Schizosaccharomyces pombe SPAPJ696.02, SH3 domain-containing protein PJ696.02

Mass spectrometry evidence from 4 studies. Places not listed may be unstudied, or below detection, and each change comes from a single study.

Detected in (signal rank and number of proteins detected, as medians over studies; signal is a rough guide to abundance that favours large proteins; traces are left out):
- cultured cells	no. 1200 of 2400 (3 studies)

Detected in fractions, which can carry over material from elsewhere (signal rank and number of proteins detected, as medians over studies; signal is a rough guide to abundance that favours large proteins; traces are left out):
- cultured cells, culture medium	no. 540 of 2800 (1 study)

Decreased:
- phosphate starvation for 12 h vs phosphate-replete medium, in culture medium of Schizosaccharomyces pombe cells grown in defined synthetic medium for 12 h: 1.5x (n=3)